**CHLRE_01g045640v5 (Carbohydrate kinase PfkB domain-containing protein) in Chlamydomonas reinhardtii**

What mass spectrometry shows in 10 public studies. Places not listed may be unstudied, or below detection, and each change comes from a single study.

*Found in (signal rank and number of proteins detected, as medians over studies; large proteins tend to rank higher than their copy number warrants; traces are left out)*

- cultured cells — #1900 of 3600 (8 studies, middle half 1600 to 2200)

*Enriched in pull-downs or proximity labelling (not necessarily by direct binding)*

- HA-tagged uL5 pull-down (chloramphenicol) vs untagged control pull-down, in anti-HA pull-downs from Chlamydomonas reinhardtii cells: quantified only in uL5 chloramphenicol (n=3)
- uL5c-HA pull-down vs untagged control, both at 25 °C, in anti-HA pull-downs of plastid ribosomes (uL5c-HA) from Chlamydomonas reinhardtii CC-1690 cells vs anti-HA pull-downs from Chlamydomonas reinhardtii CC-1690 cells without HA-tagged protein: quantified only in L5-HA 25C (n=3)
- uL5c-HA pull-down vs untagged control, both after 15 min at 40 °C, in anti-HA pull-downs of plastid ribosomes (uL5c-HA) from Chlamydomonas reinhardtii CC-1690 cells vs anti-HA pull-downs from Chlamydomonas reinhardtii CC-1690 cells without HA-tagged protein: quantified only in L5-HA 15 min heat (n=3)
- uL5c-HA pull-down vs untagged control, both after 180 min at 40 °C, in anti-HA pull-downs of plastid ribosomes (uL5c-HA) from Chlamydomonas reinhardtii CC-1690 cells vs anti-HA pull-downs from Chlamydomonas reinhardtii CC-1690 cells without HA-tagged protein: quantified only in L5-HA 180 min heat (n=3)